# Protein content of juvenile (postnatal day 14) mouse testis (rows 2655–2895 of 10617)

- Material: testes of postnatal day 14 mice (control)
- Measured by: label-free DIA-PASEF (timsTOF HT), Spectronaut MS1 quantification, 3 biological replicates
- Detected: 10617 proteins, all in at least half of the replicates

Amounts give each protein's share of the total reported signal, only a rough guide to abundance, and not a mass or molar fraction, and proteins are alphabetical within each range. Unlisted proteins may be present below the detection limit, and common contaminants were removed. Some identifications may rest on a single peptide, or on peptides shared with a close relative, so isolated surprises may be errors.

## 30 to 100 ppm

| gene | protein name |
| --- | --- |
| Aamdc | Mth938 domain-containing protein |
| Acot9 | Acyl-coenzyme A thioesterase 9, mitochondrial |
| Acsl6 | Long-chain-fatty-acid--CoA ligase |
| Acyp2 | Acylphosphatase-2 |
| Aga | N(4)-(beta-N-acetylglucosaminyl)-L-asparaginase |
| Ago1 | Protein argonaute-1 |
| Aldh1l1 | Cytosolic 10-formyltetrahydrofolate dehydrogenase |
| Aldh3a1 | Aldehyde dehydrogenase, dimeric NADP-preferring |
| Alg2 | Alpha-1,3/1,6-mannosyltransferase ALG2 |
| Ank2 | Ankyrin-2 |
| Ankib1 | Ankyrin repeat and IBR domain-containing protein 1 |
| Ap2a2 | AP-2 complex subunit alpha-2 |
| Apmap | Adipocyte plasma membrane-associated protein |
| Arf2 | ADP-ribosylation factor 2 |
| Arhgap17 | Rho GTPase-activating protein 17 |
| Arhgap32 | Rho GTPase-activating protein 32 |
| Arl1 | ADP-ribosylation factor-like protein 1 |
| Arpc5l | Actin-related protein 2/3 complex subunit 5-like protein |
| Ash2l | Set1/Ash2 histone methyltransferase complex subunit ASH2 |
| Atf7 | Cyclic AMP-dependent transcription factor ATF-7 |
| Atl3 | Atlastin-3 |
| Atp5mk | ATP synthase F(0) complex subunit k, mitochondrial |
| Bag2 | BAG family molecular chaperone regulator 2 |
| Baiap2l1 | BAR/IMD domain-containing adapter protein 2-like 1 |
| Bax | Apoptosis regulator BAX |
| Bbs9 | Protein PTHB1 |
| Bcap31 | B-cell receptor-associated protein 31 |
| Bend5 | BEN domain-containing protein 5 |
| Blzf1 | Golgin-45 |
| Bop1 | Ribosome biogenesis protein BOP1 |
| Brca2 | Breast cancer type 2 susceptibility protein homolog |
| Btbd2 | BTB (POZ) domain-containing 2 |
| Casp7 | Caspase-7 |
| Ccdc61 | Centrosomal protein CCDC61 |
| Cdc34 | Ubiquitin-conjugating enzyme E2 R1 |
| Cebpz | CCAAT/enhancer-binding protein zeta |
| Cep97 | Centrosomal protein of 97 kDa |
| Cert1 | Ceramide transfer protein |
| Cfh | Complement factor H |
| Clasp1 | CLIP-associating protein 1 |
| Clcc1 | Chloride channel CLIC-like protein 1 |
| Clcn2 | Chloride channel protein 2 |
| Cnn2 | Calponin-2 |
| Cnnm4 | Metal transporter CNNM4 |
| Col3a1 | Collagen alpha-1(III) chain |
| Col6a1 | Collagen alpha-1(VI) chain |
| Coq6 | Ubiquinone biosynthesis monooxygenase COQ6, mitochondrial |
| Coq8a | Atypical kinase COQ8A, mitochondrial |
| Coq9 | Ubiquinone biosynthesis protein COQ9, mitochondrial |
| Cpox | Oxygen-dependent coproporphyrinogen-III oxidase, mitochondrial |
| Cpped1 | Serine/threonine-protein phosphatase CPPED1 |
| Cwc15 | Spliceosome-associated protein CWC15 homolog |
| Cyfip1 | Cytoplasmic FMR1-interacting protein 1 |
| Cyp11a1 | Cholesterol side-chain cleavage enzyme, mitochondrial |
| Dab2ip | Disabled homolog 2-interacting protein |
| Decr2 | Peroxisomal 2,4-dienoyl-CoA reductase [(3E)-enoyl-CoA-producing] |
| Dhx32 | Putative pre-mRNA-splicing factor ATP-dependent RNA helicase DHX32 |
| Dock7 | Dedicator of cytokinesis protein 7 |
| Dph2 | 2-(3-amino-3-carboxypropyl)histidine synthase subunit 2 |
| Dtd2 | D-aminoacyl-tRNA deacylase 2 |
| Dtnb | Dystrobrevin |
| Dusp3 | Dual specificity protein phosphatase 3 |
| Eef1e1 | Eukaryotic translation elongation factor 1 epsilon-1 |
| Ehmt1 | Histone-lysine N-methyltransferase EHMT1 |
| Eif2b5 | Translation initiation factor eIF2B subunit epsilon |
| Elac2 | Zinc phosphodiesterase ELAC protein 2 |
| Emc8 | ER membrane protein complex subunit 8 |
| Exoc4 | Exocyst complex component 4 |
| Exoc7 | Exocyst complex component 7 |
| Fam98a | Protein FAM98A |
| Fiz1 | Flt3-interacting zinc finger protein 1 |
| Fmr1 | Fragile X messenger ribonucleoprotein 1 |
| Fn1 | Fibronectin |
| Frs2 | Fibroblast growth factor receptor substrate 2 |
| Gba1 | Lysosomal acid glucosylceramidase |
| Git2 | ARF GTPase-activating protein GIT2 |
| Glb1l3 | Beta-galactosidase-1-like protein 3 |
| Gls | Glutaminase kidney isoform, mitochondrial |
| Gm10354 | Predicted gene 10354 |
| Gm3055 | Predicted gene 3055 |
| Gna13 | Guanine nucleotide-binding protein subunit alpha-13 |
| Gnb1l | Guanine nucleotide-binding protein subunit beta-like protein 1 |
| Gpx4 | Phospholipid hydroperoxide glutathione peroxidase GPX4 |
| Grb14 | Growth factor receptor-bound protein 14 |
| Gstz1 | maleylacetoacetate isomerase |
| Gtf2e1 | General transcription factor IIE subunit 1 |
| H2ac1 | Histone H2A |
| Hmga1 | High mobility group protein HMG-I/HMG-Y |
| Hp1bp3 | Heterochromatin protein 1-binding protein 3 |
| Hpf1 | Histone PARylation factor 1 |
| Ibtk | Inhibitor of Bruton tyrosine kinase |
| Igdcc4 | Immunoglobulin superfamily DCC subclass member 4 |
| Igf1r | Insulin-like growth factor 1 receptor |
| Ilrun | Protein ILRUN |
| Itga6 | Integrin alpha-6 |
| Jmy | Junction-mediating and -regulatory protein |
| Kank1 | KN motif and ankyrin repeat domains 1 |
| Kif15 | Kinesin-like protein KIF15 |
| Kif2a | Kinesin-like protein KIF2A |
| Klc4 | Kinesin light chain 4 |
| Klhl22 | Kelch-like protein 22 |
| Krt7 | Keratin, type II cytoskeletal 7 |
| L3mbtl3 | Lethal(3)malignant brain tumor-like protein 3 |
| Larp7 | La-related protein 7 |
| Lin28b | Protein lin-28 homolog B |
| Lrp6 | Low-density lipoprotein receptor-related protein |
| Lrrc41 | Leucine-rich repeat-containing protein 41 |
| Lrrn4 | Leucine-rich repeat neuronal protein 4 |
| Lsm14b | Protein LSM14 homolog B |
| Maged2 | MAGE family member D2 |
| Malt1 | Mucosa-associated lymphoid tissue lymphoma translocation protein 1 homolog |
| Mapkap1 | Target of rapamycin complex 2 subunit MAPKAP1 |
| Mbip | MAP3K12-binding inhibitory protein 1 |
| Mccc1 | Methylcrotonoyl-CoA carboxylase subunit alpha, mitochondrial |
| Mcrip1 | Mapk-regulated corepressor-interacting protein 1 |
| Med7 | Mediator of RNA polymerase II transcription subunit 7 |
| Meioc | Meiosis-specific coiled-coil domain-containing protein MEIOC |
| Metap2 | Methionine aminopeptidase 2 |
| Mlh1 | DNA mismatch repair protein Mlh1 |
| Mlh3 | MutL homolog 3 |
| Mmachc | Cyanocobalamin reductase / alkylcobalamin dealkylase |
| Mrpl47 | Large ribosomal subunit protein uL29m |
| Mrpl51 | Large ribosomal subunit protein mL51 |
| Mug1 | Murinoglobulin-1 |
| Myh14 | Myosin-14 |
| Myl12a | Myosin, light chain 12A, regulatory, non-sarcomeric |
| Myl6b | Myosin light chain 6B |
| Myo5b | Unconventional myosin-Vb |
| Myo7a | Unconventional myosin-VIIa |
| Myof | Myoferlin |
| Naa10 | N-terminal amino-acid N(alpha)-acetyltransferase NatA |
| Napg | Gamma-soluble NSF attachment protein |
| Natd1 | Protein NATD1 |
| Ncs1 | Neuronal calcium sensor 1 |
| Ndufv2 | NADH dehydrogenase [ubiquinone] flavoprotein 2, mitochondrial |
| Nek9 | Serine/threonine-protein kinase Nek9 |
| Nnt | NAD(P) transhydrogenase, mitochondrial |
| Nomo1 | BOS complex subunit NOMO1 |
| Nosip | Nitric oxide synthase-interacting protein |
| Nrde2 | Nuclear exosome regulator NRDE2 |
| Nudt10/Nudt11 | Diphosphoinositol polyphosphate phosphohydrolase 3-alpha |
| Nup188 | Nucleoporin NUP188 |
| Nup37 | Nucleoporin Nup37 |
| Nup54 | Nuclear pore complex protein Nup54 |
| Osgep | tRNA N6-adenosine threonylcarbamoyltransferase |
| P3h1 | Prolyl 3-hydroxylase 1 |
| Pacc1 | Proton-activated chloride channel |
| Papola | Poly(A) polymerase alpha |
| Parp12 | Protein mono-ADP-ribosyltransferase PARP12 |
| Pecr | Peroxisomal trans-2-enoyl-CoA reductase |
| Pex7 | Peroxisomal targeting signal 2 receptor |
| Pin4 | Peptidyl-prolyl cis-trans isomerase NIMA-interacting 4 |
| Pitpnb | Phosphatidylinositol transfer protein beta isoform |
| Polr2g | DNA-directed RNA polymerase II subunit RPB7 |
| Prps1l1 | ribose-phosphate diphosphokinase |
| Psph | Phosphoserine phosphatase |
| Ptgfrn | Prostaglandin F2 receptor negative regulator |
| Pus7 | Pseudouridylate synthase 7 homolog |
| Q3U6N9 | UPF0488 protein C8orf33 homolog |
| Qsox2 | Sulfhydryl oxidase 2 |
| R3hcc1l | Coiled-coil domain-containing protein R3HCC1L |
| Rab13 | Ras-related protein Rab-13 |
| Rad18 | E3 ubiquitin-protein ligase RAD18 |
| Rbl2 | Retinoblastoma-like protein 2 |
| Rer1 | Protein RER1 |
| Rfx1 | MHC class II regulatory factor RFX1 |
| Rigi | Antiviral innate immune response receptor RIG-I |
| Rnf40 | E3 ubiquitin-protein ligase BRE1B |
| Rnmt | mRNA cap guanine-N(7) methyltransferase |
| RO60 | RNA-binding protein Ro60 |
| S100a13 | Protein S100-A13 |
| Scaf8 | SR-related and CTD-associated factor 8 |
| Scfd1 | Sec1 family domain-containing protein 1 |
| Scpep1 | Retinoid-inducible serine carboxypeptidase |
| Scrib | Protein scribble homolog |
| Serf2 | Small EDRK-rich factor 2 |
| Serpina10 | Protein Z-dependent protease inhibitor |
| Serpinb9 | Leukocyte elastase inhibitor |
| Serpind1 | Heparin cofactor 2 |
| Setx | Probable helicase senataxin |
| Sf3b5 | Splicing factor 3B subunit 5 |
| Sfn | 14-3-3 protein sigma |
| Sgcd | Delta-sarcoglycan |
| Sh3glb2 | Endophilin-B2 |
| Slc25a1 | Tricarboxylate transport protein, mitochondrial |
| Slc25a13 | Electrogenic aspartate/glutamate antiporter SLC25A13, mitochondrial |
| Slc25a35 | Solute carrier family 25 member 35 |
| Slc35a4 | Probable UDP-sugar transporter protein SLC35A4 |
| Smarca1 | SWI/SNF-related matrix-associated actin-dependent regulator of chromatin subfamily A member 1 |
| Spdya | Speedy protein A |
| Srp68 | Signal recognition particle subunit SRP68 |
| Srpk2 | SRSF protein kinase 2 |
| Ssu72 | RNA polymerase II subunit A C-terminal domain phosphatase SSU72 |
| Stag1 | Cohesin subunit SA-1 |
| Stat1 | Signal transducer and activator of transcription |
| Stk24 | Serine/threonine-protein kinase 24 |
| Stk38 | Serine/threonine-protein kinase 38 |
| Strbp | Spermatid perinuclear RNA-binding protein |
| Sugp1 | SURP and G-patch domain-containing protein 1 |
| Sytl4 | Synaptotagmin-like protein 4 |
| Tars2 | Threonine--tRNA ligase, mitochondrial |
| Tbcel | Tubulin-specific chaperone cofactor E-like protein |
| Tbl1xr1 | F-box-like/WD repeat-containing protein TBL1XR1 |
| Tecpr1 | Tectonin beta-propeller repeat-containing protein 1 |
| Tmem214 | Transmembrane protein 214 |
| Tpd52l1 | Tumor protein D53 |
| Tra2a | Transformer-2 protein homolog alpha |
| Trappc10 | Trafficking protein particle complex subunit 10 |
| Trmt5 | tRNA (guanine(37)-N(1))-methyltransferase |
| Tsg101 | Tumor susceptibility gene 101 protein |
| Ttc1 | Tetratricopeptide repeat protein 1 |
| Txn2 | Thioredoxin, mitochondrial |
| Txndc15 | Thioredoxin domain-containing protein 15 |
| Txnrd3 | Thioredoxin reductase 3 |
| Uba5 | Ubiquitin-like modifier-activating enzyme 5 |
| Ube2h | Ubiquitin-conjugating enzyme E2 H |
| Ubqln1 | Ubiquilin-1 |
| Ubr3 | E3 ubiquitin-protein ligase UBR3 |
| Ufc1 | Ubiquitin-fold modifier-conjugating enzyme 1 |
| Unc45a | Protein unc-45 homolog A |
| Urod | Uroporphyrinogen decarboxylase |
| Usp48 | Ubiquitin carboxyl-terminal hydrolase 48 |
| Vps13b | Intermembrane lipid transfer protein VPS13B |
| Vps26b | Vacuolar protein sorting-associated protein 26B |
| Vps8 | Vacuolar protein sorting-associated protein 8 homolog |
| Vta1 | Vacuolar protein sorting-associated protein VTA1 homolog |
| Wbp2 | WW domain-binding protein 2 |
| Wdr43 | WD repeat-containing protein 43 |
| Wdr83 | WD repeat domain-containing protein 83 |
| Wipi2 | WD repeat domain phosphoinositide-interacting protein 2 |
| Xlr3c | X-linked lymphocyte-regulated protein 3C |
| Xrcc1 | DNA repair protein XRCC1 |
| Yrdc | Threonylcarbamoyl-AMP synthase |
| Zc3h12c | Probable ribonuclease ZC3H12C |
| Zc3h15 | Zinc finger CCCH domain-containing protein 15 |
| Zdhhc13 | Palmitoyltransferase ZDHHC13 |
| Zfyve16 | Zinc finger FYVE domain-containing protein 16 |
| Zkscan3 | Zinc finger protein with KRAB and SCAN domains 3 |
| Znf706 | Zinc finger protein 706 |
| Znfx1 | NFX1-type zinc finger-containing protein 1 |
| Znrd2 | Protein ZNRD2 |